Protein abundance in human HCT 116 colorectal carcinoma cells (rows 1–257 of 10801)

HCT 116 is a human colorectal carcinoma cell line. It was profiled as an untreated parental line, one of a panel chosen to cover expression of as many solute carrier (SLC) transporters as possible. Cells were grown to confluence in McCoy's 5A with serum, lysed whole, digested and fractionated at high pH before label-free LC-MS/MS.

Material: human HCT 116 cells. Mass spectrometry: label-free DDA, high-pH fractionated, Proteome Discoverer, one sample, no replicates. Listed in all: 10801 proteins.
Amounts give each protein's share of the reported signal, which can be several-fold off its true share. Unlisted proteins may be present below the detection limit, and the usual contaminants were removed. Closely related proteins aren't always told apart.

• Actin, cytoplasmic 1 (ACTB) [P60709]; 9700 ppm
• Heat shock cognate 71 kDa protein (HSPA8) [P11142]; 9100 ppm
• Elongation factor 2 (EEF2) [P13639]; 8700 ppm
• Glyceraldehyde-3-phosphate dehydrogenase (GAPDH) [P04406]; 8700 ppm
• Histone H4 (H4C1) [P62805]; 8600 ppm
• Keratin, type II cytoskeletal 8 (KRT8) [P05787]; 7900 ppm
• 60 kDa heat shock protein, mitochondrial (HSPD1) [P10809]; 7500 ppm
• Heat shock protein HSP 90-beta (HSP90AB1) [P08238]; 7200 ppm
• Plectin (PLEC) [Q15149]; 7200 ppm
• Pyruvate kinase PKM (PKM) [P14618]; 6900 ppm
• Fatty acid synthase (FASN) [P49327]; 6600 ppm
• Alpha-enolase (ENO1) [P06733]; 6300 ppm
• Heat shock protein HSP 90-alpha (HSP90AA1) [P07900]; 5900 ppm
• Filamin-A (FLNA) [P21333]; 5200 ppm
• Endoplasmic reticulum chaperone BiP (HSPA5) [P11021]; 5200 ppm
• Nucleolin (NCL) [P19338]; 4500 ppm
• Neuroblast differentiation-associated protein AHNAK (AHNAK) [Q09666]; 4400 ppm
• Annexin A2 (ANXA2) [P07355]; 4400 ppm
• Ezrin (EZR) [P15311]; 4100 ppm
• T-complex protein 1 subunit theta (CCT8) [P50990]; 3900 ppm
• Protein disulfide-isomerase (P4HB) [P07237]; 3900 ppm
• ATP synthase F(1) complex subunit beta, mitochondrial (ATP5F1B) [P06576]; 3800 ppm
• T-complex protein 1 subunit gamma (CCT3) [P49368]; 3800 ppm
• L-lactate dehydrogenase B chain (LDHB) [P07195]; 3500 ppm
• L-lactate dehydrogenase A chain (LDHA) [P00338]; 3500 ppm
• Prelamin-A/C (LMNA) [P02545]; 3500 ppm
• Alpha-actinin-4 (ACTN4) [O43707]; 3400 ppm
• Myosin-9 (MYH9) [P35579]; 3400 ppm
• Heterogeneous nuclear ribonucleoprotein M (HNRNPM) [P52272]; 3400 ppm
• Stress-70 protein, mitochondrial (HSPA9) [P38646]; 3300 ppm
• DNA-dependent protein kinase catalytic subunit (PRKDC) [P78527]; 3300 ppm
• Nucleophosmin (NPM1) [P06748]; 3200 ppm
• Keratin, type I cytoskeletal 18 (KRT18) [P05783]; 3200 ppm
• A-kinase anchor protein 12 (AKAP12) [Q02952]; 3200 ppm
• Heterogeneous nuclear ribonucleoprotein U (HNRNPU) [Q00839]; 3100 ppm
• Triosephosphate isomerase (TPI1) [P60174]; 3100 ppm
• Large ribosomal subunit protein uL4 (RPL4) [P36578]; 3000 ppm
• 14-3-3 protein zeta/delta (YWHAZ) [P63104]; 2900 ppm
• Transketolase (TKT) [P29401]; 2800 ppm
• Small ribosomal subunit protein eS1 (RPS3A) [P61247]; 2700 ppm
• X-ray repair cross-complementing protein 6 (XRCC6) [P12956]; 2600 ppm
• Elongation factor 1-gamma (EEF1G) [P26641]; 2600 ppm
• Heterogeneous nuclear ribonucleoproteins C1/C2 (HNRNPC) [P07910]; 2600 ppm
• Protein disulfide-isomerase A3 (PDIA3) [P30101]; 2600 ppm
• Keratin, type I cytoskeletal 19 (KRT19) [P08727]; 2600 ppm
• T-complex protein 1 subunit eta (CCT7) [Q99832]; 2600 ppm
• T-complex protein 1 subunit beta (CCT2) [P78371]; 2500 ppm
• Large ribosomal subunit protein eL8 (RPL7A) [P62424]; 2500 ppm
• Heterogeneous nuclear ribonucleoproteins A2/B1 (HNRNPA2B1) [P22626]; 2500 ppm
• Small ribosomal subunit protein uS3 (RPS3) [P23396]; 2400 ppm
• Malate dehydrogenase, mitochondrial (MDH2) [P40926]; 2300 ppm
• Stress-induced-phosphoprotein 1 (STIP1) [P31948]; 2300 ppm
• Clathrin heavy chain 1 (CLTC) [Q00610]; 2300 ppm
• T-complex protein 1 subunit alpha (TCP1) [P17987]; 2300 ppm
• Cytoplasmic dynein 1 heavy chain 1 (DYNC1H1) [Q14204]; 2300 ppm
• Small ribosomal subunit protein uS2 (RPSA) [P08865]; 2300 ppm
• Proliferation-associated protein 2G4 (PA2G4) [Q9UQ80]; 2300 ppm
• Small ribosomal subunit protein uS5 (RPS2) [P15880]; 2200 ppm
• T-complex protein 1 subunit epsilon (CCT5) [P48643]; 2200 ppm
• Large ribosomal subunit protein P2 (RPLP2) [P05387]; 2100 ppm
• T-complex protein 1 subunit delta (CCT4) [P50991]; 2100 ppm
• Endoplasmin (HSP90B1) [P14625]; 2100 ppm
• Small ribosomal subunit protein RACK1 (RACK1) [P63244]; 2100 ppm
• ATP synthase F(1) complex subunit alpha, mitochondrial (ATP5F1A) [P25705]; 2100 ppm
• T-complex protein 1 subunit zeta (CCT6A) [P40227]; 2000 ppm
• Eukaryotic translation initiation factor 3 subunit A (EIF3A) [Q14152]; 2000 ppm
• Inosine-5'-monophosphate dehydrogenase 2 (IMPDH2) [P12268]; 2000 ppm
• Annexin A1 (ANXA1) [P04083]; 2000 ppm
• Leucine-rich PPR motif-containing protein, mitochondrial (LRPPRC) [P42704]; 2000 ppm
• Heat shock protein beta-1 (HSPB1) [P04792]; 2000 ppm
• Large ribosomal subunit protein uL2 (RPL8) [P62917]; 2000 ppm
• Heterogeneous nuclear ribonucleoprotein K (HNRNPK) [P61978]; 2000 ppm
• Large ribosomal subunit protein eL6 (RPL6) [Q02878]; 2000 ppm
• Eukaryotic initiation factor 4A-I (EIF4A1) [P60842]; 1900 ppm
• Small ribosomal subunit protein uS4 (RPS9) [P46781]; 1900 ppm
• Filamin-B (FLNB) [O75369]; 1900 ppm
• ATP-dependent RNA helicase A (DHX9) [Q08211]; 1800 ppm
• Proliferation marker protein Ki-67 (MKI67) [P46013]; 1800 ppm
• Phosphoglycerate kinase 1 (PGK1) [P00558]; 1800 ppm
• Transcription intermediary factor 1-beta (TRIM28) [Q13263]; 1800 ppm
• X-ray repair cross-complementing protein 5 (XRCC5) [P13010]; 1800 ppm
• Vinculin (VCL) [P18206]; 1700 ppm
• Transitional endoplasmic reticulum ATPase (VCP) [P55072]; 1700 ppm
• Large ribosomal subunit protein uL3 (RPL3) [P39023]; 1700 ppm
• Bifunctional glutamate/proline--tRNA ligase (EPRS1) [P07814]; 1700 ppm
• Heat shock 70 kDa protein 4 (HSPA4) [P34932]; 1700 ppm
• Large ribosomal subunit protein uL18 (RPL5) [P46777]; 1700 ppm
• Protein disulfide-isomerase A4 (PDIA4) [P13667]; 1700 ppm
• Heat shock 70 kDa protein 1B (HSPA1B) [P0DMV9]; 1700 ppm
• Large ribosomal subunit protein uL30 (RPL7) [P18124]; 1700 ppm
• Small ribosomal subunit protein eS19 (RPS19) [P39019]; 1700 ppm
• Large ribosomal subunit protein eL18 (RPL18) [Q07020]; 1700 ppm
• High mobility group protein B1 (HMGB1) [P09429]; 1700 ppm
• Small ribosomal subunit protein eS8 (RPS8) [P62241]; 1600 ppm
• Heat shock protein 105 kDa (HSPH1) [Q92598]; 1600 ppm
• Tubulin beta chain (TUBB) [P07437]; 1600 ppm
• Creatine kinase B-type (CKB) [P12277]; 1600 ppm
• Peptidyl-prolyl cis-trans isomerase FKBP4 (FKBP4) [Q02790]; 1600 ppm
• Large ribosomal subunit protein uL16 (RPL10) [P27635]; 1600 ppm
• Microtubule-associated protein 4 (MAP4) [P27816]; 1500 ppm
• Large ribosomal subunit protein uL1 (RPL10A) [P62906]; 1500 ppm
• Cofilin-1 (CFL1) [P23528]; 1500 ppm
• 14-3-3 protein epsilon (YWHAE) [P62258]; 1500 ppm
• Adenosylhomocysteinase (AHCY) [P23526]; 1500 ppm
• Large ribosomal subunit protein eL14 (RPL14) [P50914]; 1500 ppm
• Small ribosomal subunit protein uS13 (RPS18) [P62269]; 1500 ppm
• Calreticulin (CALR) [P27797]; 1500 ppm
• Spectrin alpha chain, non-erythrocytic 1 (SPTAN1) [Q13813]; 1500 ppm
• Interleukin enhancer-binding factor 3 (ILF3) [Q12906]; 1400 ppm
• Elongation factor Tu, mitochondrial (TUFM) [P49411]; 1400 ppm
• ATP-citrate synthase (ACLY) [P53396]; 1400 ppm
• GTP-binding nuclear protein Ran (RAN) [P62826]; 1400 ppm
• Ubiquitin-like modifier-activating enzyme 1 (UBA1) [P22314]; 1400 ppm
• Glucose-6-phosphate isomerase (GPI) [P06744]; 1400 ppm
• C-1-tetrahydrofolate synthase, cytoplasmic (MTHFD1) [P11586]; 1400 ppm
• Large ribosomal subunit protein uL23 (RPL23A) [P62750]; 1400 ppm
• Dolichyl-diphosphooligosaccharide--protein glycosyltransferase subunit 1 (RPN1) [P04843]; 1300 ppm
• Peptidyl-prolyl cis-trans isomerase B (PPIB) [P23284]; 1300 ppm
• Neutral alpha-glucosidase AB (GANAB) [Q14697]; 1300 ppm
• Talin-1 (TLN1) [Q9Y490]; 1300 ppm
• Large ribosomal subunit protein uL10 (RPLP0) [P05388]; 1300 ppm
• Peroxiredoxin-6 (PRDX6) [P30041]; 1300 ppm
• Splicing factor, proline- and glutamine-rich (SFPQ) [P23246]; 1300 ppm
• Probable ATP-dependent RNA helicase DDX5 (DDX5) [P17844]; 1300 ppm
• U5 small nuclear ribonucleoprotein 200 kDa helicase (SNRNP200) [O75643]; 1300 ppm
• Large ribosomal subunit protein uL11 (RPL12) [P30050]; 1300 ppm
• Small ribosomal subunit protein uS17 (RPS11) [P62280]; 1300 ppm
• Large ribosomal subunit protein uL22 (RPL17) [P18621]; 1300 ppm
• Poly [ADP-ribose] polymerase 1 (PARP1) [P09874]; 1300 ppm
• Fascin (FSCN1) [Q16658]; 1300 ppm
• Non-POU domain-containing octamer-binding protein (NONO) [Q15233]; 1300 ppm
• Stalled ribosome sensor GCN1 (GCN1) [Q92616]; 1300 ppm
• Serine hydroxymethyltransferase, mitochondrial (SHMT2) [P34897]; 1300 ppm
• Eukaryotic translation initiation factor 4 gamma 1 (EIF4G1) [Q04637]; 1300 ppm
• Large ribosomal subunit protein uL14 (RPL23) [P62829]; 1300 ppm
• Heterogeneous nuclear ribonucleoprotein A3 (HNRNPA3) [P51991]; 1300 ppm
• Heterogeneous nuclear ribonucleoprotein Q (SYNCRIP) [O60506]; 1200 ppm
• Polyadenylate-binding protein 1 (PABPC1) [P11940]; 1200 ppm
• DNA replication licensing factor MCM3 (MCM3) [P25205]; 1200 ppm
• Elongation factor 1-delta (EEF1D) [P29692]; 1200 ppm
• Calnexin (CANX) [P27824]; 1200 ppm
• Large ribosomal subunit protein eL15 (RPL15) [P61313]; 1200 ppm
• ATP-dependent 6-phosphofructokinase, platelet type (PFKP) [Q01813]; 1200 ppm
• Prohibitin 1 (PHB1) [P35232]; 1200 ppm
• DNA replication licensing factor MCM6 (MCM6) [Q14566]; 1200 ppm
• Adenylyl cyclase-associated protein 1 (CAP1) [Q01518]; 1200 ppm
• SERPINE1 mRNA-binding protein 1 (SERBP1) [Q8NC51]; 1200 ppm
• Prohibitin-2 (PHB2) [Q99623]; 1200 ppm
• DNA replication licensing factor MCM4 (MCM4) [P33991]; 1200 ppm
• Large ribosomal subunit protein uL15 (RPL27A) [P46776]; 1200 ppm
• 26S proteasome non-ATPase regulatory subunit 2 (PSMD2) [Q13200]; 1200 ppm
• DNA replication licensing factor MCM7 (MCM7) [P33993]; 1200 ppm
• Large ribosomal subunit protein eL36 (RPL36) [Q9Y3U8]; 1200 ppm
• Profilin-1 (PFN1) [P07737]; 1200 ppm
• Small ribosomal subunit protein eS4, X isoform (RPS4X) [P62701]; 1200 ppm
• Phosphoglycerate mutase 1 (PGAM1) [P18669]; 1200 ppm
• Small ribosomal subunit protein eS6 (RPS6) [P62753]; 1200 ppm
• Proliferating cell nuclear antigen (PCNA) [P12004]; 1200 ppm
• Serine/arginine repetitive matrix protein 2 (SRRM2) [Q9UQ35]; 1200 ppm
• Ras GTPase-activating-like protein IQGAP1 (IQGAP1) [P46940]; 1200 ppm
• Spectrin beta chain, non-erythrocytic 1 (SPTBN1) [Q01082]; 1100 ppm
• Heat shock protein 75 kDa, mitochondrial (TRAP1) [Q12931]; 1100 ppm
• Heterogeneous nuclear ribonucleoprotein D0 (HNRNPD) [Q14103]; 1100 ppm
• Small ribosomal subunit protein uS15 (RPS13) [P62277]; 1100 ppm
• Small ribosomal subunit protein uS7 (RPS5) [P46782]; 1100 ppm
• Trifunctional purine biosynthetic protein adenosine-3 (GART) [P22102]; 1100 ppm
• WD repeat-containing protein 1 (WDR1) [O75083]; 1100 ppm
• Importin subunit beta-1 (KPNB1) [Q14974]; 1100 ppm
• Oxygen-dependent coproporphyrinogen-III oxidase, mitochondrial (CPOX) [P36551]; 1100 ppm
• Small ribosomal subunit protein uS11 (RPS14) [P62263]; 1100 ppm
• Large ribosomal subunit protein eL13 (RPL13) [P26373]; 1100 ppm
• Heterogeneous nuclear ribonucleoprotein L (HNRNPL) [P14866]; 1100 ppm
• Eukaryotic translation initiation factor 3 subunit B (EIF3B) [P55884]; 1100 ppm
• Poly(rC)-binding protein 1 (PCBP1) [Q15365]; 1100 ppm
• Large ribosomal subunit protein uL13 (RPL13A) [P40429]; 1100 ppm
• Annexin A3 (ANXA3) [P12429]; 1100 ppm
• Programmed cell death 6-interacting protein (PDCD6IP) [Q8WUM4]; 1100 ppm
• Far upstream element-binding protein 2 (KHSRP) [Q92945]; 1100 ppm
• Nucleoprotein TPR (TPR) [P12270]; 1000 ppm
• Ras GTPase-activating protein-binding protein 1 (G3BP1) [Q13283]; 1000 ppm
• Importin-5 (IPO5) [O00410]; 1000 ppm
• Importin subunit alpha-1 (KPNA2) [P52292]; 1000 ppm
• DNA replication licensing factor MCM5 (MCM5) [P33992]; 1000 ppm
• Large ribosomal subunit protein eL27 (RPL27) [P61353]; 1000 ppm
• Chloride intracellular channel protein 1 (CLIC1) [O00299]; 1000 ppm
• Small ribosomal subunit protein eS25 (RPS25) [P62851]; 1000 ppm
• Myoferlin (MYOF) [Q9NZM1]; 1000 ppm
• Annexin A5 (ANXA5) [P08758]; 1000 ppm
• Pre-mRNA-processing-splicing factor 8 (PRPF8) [Q6P2Q9]; 1000 ppm
• 10 kDa heat shock protein, mitochondrial (HSPE1) [P61604]; 1000 ppm
• Valine--tRNA ligase (VARS1) [P26640]; 990 ppm
• Perilipin-3 (PLIN3) [O60664]; 990 ppm
• Bifunctional phosphoribosylaminoimidazole carboxylase/phosphoribosylaminoimidazole succinocarboxamide synthetase (PAICS) [P22234]; 990 ppm
• Aspartate aminotransferase, mitochondrial (GOT2) [P00505]; 990 ppm
• Eukaryotic translation initiation factor 3 subunit C (EIF3C) [Q99613]; 990 ppm
• Desmoplakin (DSP) [P15924]; 990 ppm
• Matrin-3 (MATR3) [P43243]; 990 ppm
• Splicing factor 3B subunit 1 (SF3B1) [O75533]; 980 ppm
• Nucleoside diphosphate kinase A (NME1) [P15531]; 980 ppm
• Complement component 1 Q subcomponent-binding protein, mitochondrial (C1QBP) [Q07021]; 970 ppm
• Aspartate--tRNA ligase, cytoplasmic (DARS1) [P14868]; 960 ppm
• Multifunctional protein CAD (CAD) [P27708]; 960 ppm
• Large ribosomal subunit protein eL28 (RPL28) [P46779]; 950 ppm
• Nuclear migration protein nudC (NUDC) [Q9Y266]; 950 ppm
• Sodium/potassium-transporting ATPase subunit alpha-1 (ATP1A1) [P05023]; 950 ppm
• Splicing factor 3B subunit 2 (SF3B2) [Q13435]; 940 ppm
• Arginine--tRNA ligase, cytoplasmic (RARS1) [P54136]; 940 ppm
• DNA replication licensing factor MCM2 (MCM2) [P49736]; 940 ppm
• Nucleolar RNA helicase 2 (DDX21) [Q9NR30]; 940 ppm
• Exportin-2 (CSE1L) [P55060]; 930 ppm
• Small ribosomal subunit protein uS10 (RPS20) [P60866]; 930 ppm
• 116 kDa U5 small nuclear ribonucleoprotein component (EFTUD2) [Q15029]; 920 ppm
• Puromycin-sensitive aminopeptidase (NPEPPS) [P55786]; 910 ppm
• Bifunctional purine biosynthesis protein ATIC (ATIC) [P31939]; 910 ppm
• ATP-dependent RNA helicase DHX15 (DHX15) [O43143]; 910 ppm
• Cold shock domain-containing protein E1 (CSDE1) [O75534]; 900 ppm
• Transaldolase (TALDO1) [P37837]; 900 ppm
• Elongation factor 1-beta (EEF1B2) [P24534]; 880 ppm
• Thioredoxin (TXN) [P10599]; 880 ppm
• Histone H2B type F-S (H2BC12L) [P57053]; 870 ppm
• Lamin-B1 (LMNB1) [P20700]; 860 ppm
• Serpin H1 (SERPINH1) [P50454]; 860 ppm
• Lamin-B2 (LMNB2) [Q03252]; 850 ppm
• Eukaryotic translation initiation factor 5B (EIF5B) [O60841]; 850 ppm
• Small ribosomal subunit protein eS10 (RPS10) [P46783]; 840 ppm
• Tyrosine--tRNA ligase, cytoplasmic (YARS1) [P54577]; 830 ppm
• Eukaryotic translation initiation factor 2 subunit 1 (EIF2S1) [P05198]; 820 ppm
• Serine/threonine-protein phosphatase 2A 65 kDa regulatory subunit A alpha isoform (PPP2R1A) [P30153]; 820 ppm
• Small ribosomal subunit protein uS9 (RPS16) [P62249]; 820 ppm
• RuvB-like 2 (RUVBL2) [Q9Y230]; 820 ppm
• Small ribosomal subunit protein uS8 (RPS15A) [P62244]; 820 ppm
• Leucine-rich repeat-containing protein 59 (LRRC59) [Q96AG4]; 810 ppm
• DNA damage-binding protein 1 (DDB1) [Q16531]; 810 ppm
• Eukaryotic initiation factor 4A-III (EIF4A3) [P38919]; 810 ppm
• Zinc finger CCCH domain-containing protein 15 (ZC3H15) [Q8WU90]; 810 ppm
• DNA topoisomerase 1 (TOP1) [P11387]; 800 ppm
• Amino acid transporter heavy chain SLC3A2 (SLC3A2) [P08195]; 800 ppm
• 14-3-3 protein sigma (SFN) [P31947]; 800 ppm
• Malate dehydrogenase, cytoplasmic (MDH1) [P40925]; 800 ppm
• Isoleucine--tRNA ligase, cytoplasmic (IARS1) [P41252]; 800 ppm
• Small ribosomal subunit protein eS26 (RPS26) [P62854]; 790 ppm
• Glucosidase 2 subunit beta (PRKCSH) [P14314]; 790 ppm
• 26S proteasome regulatory subunit 7 (PSMC2) [P35998]; 780 ppm
• Staphylococcal nuclease domain-containing protein 1 (SND1) [Q7KZF4]; 780 ppm
• Coatomer subunit alpha (COPA) [P53621]; 780 ppm
• Cullin-associated NEDD8-dissociated protein 1 (CAND1) [Q86VP6]; 780 ppm
• Protein arginine N-methyltransferase 1 (PRMT1) [Q99873]; 780 ppm
• Parkinson disease protein 7 (PARK7) [Q99497]; 780 ppm
• Hypoxia up-regulated protein 1 (HYOU1) [Q9Y4L1]; 770 ppm
• Proteasome subunit alpha type-7 (PSMA7) [O14818]; 760 ppm
• Inorganic pyrophosphatase (PPA1) [Q15181]; 760 ppm
• Transferrin receptor protein 1 (TFRC) [P02786]; 760 ppm
• 26S proteasome non-ATPase regulatory subunit 11 (PSMD11) [O00231]; 760 ppm
• Hsp90 co-chaperone Cdc37 (CDC37) [Q16543]; 750 ppm
• Alpha-actinin-1 (ACTN1) [P12814]; 740 ppm
• Nuclear mitotic apparatus protein 1 (NUMA1) [Q14980]; 740 ppm
• Probable ATP-dependent RNA helicase DDX46 (DDX46) [Q7L014]; 740 ppm

Alongside housekeeping proteins, the simple-epithelial keratins 8, 18 and 19 and the microvillar linker ezrin rank high, consistent with the intestinal epithelial origin of the line.